## Danio rerio rps6ka4 – Ribosomal protein S6 kinase [A0A8M2BCZ3]

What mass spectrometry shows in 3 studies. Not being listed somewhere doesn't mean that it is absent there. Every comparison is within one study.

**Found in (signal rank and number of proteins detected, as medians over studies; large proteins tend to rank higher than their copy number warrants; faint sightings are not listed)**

- atrium — #2800 of 5300 (1 study)
- ventricle — #3300 of 5000 (1 study)
- liver — #3600 of 5200 (1 study)
- PAC2 cells — #4300 of 6400 (1 study)

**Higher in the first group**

- day 28 (late stationary phase) vs day 4 (early exponential phase) [zebrafish PAC2 embryonic cell line cultured cells]: 2.3× (n=3)
- day 18 (early stationary phase) vs day 7 (mid-exponential phase) [zebrafish PAC2 embryonic cell line cultured cells]: 1.8× (n=3)